**Bacillus subtilis rlmH (Ribosomal RNA large subunit methyltransferase H)**

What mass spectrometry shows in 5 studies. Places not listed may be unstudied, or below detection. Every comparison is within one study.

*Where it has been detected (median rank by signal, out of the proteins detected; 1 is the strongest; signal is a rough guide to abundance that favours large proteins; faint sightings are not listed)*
spores [#730 of 1300 (1 study)]
pellicle biofilm [#1400 of 2500 (1 study)]
cultured cells [#1400 of 2000 (2 studies, 1300 to 1500)]

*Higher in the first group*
3% ethanol (60 min) vs untreated, in stressosome deletion strain [Bacillus subtilis PY79 cells with clean deletion of rsbRA-rsbS and all other stressosome components]: 1.6-fold (n=3)

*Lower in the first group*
32 h vs 8 h of biofilm growth [pellicle biofilm of Bacillus subtilis NCIB 3610]: 1.5-fold (n=3)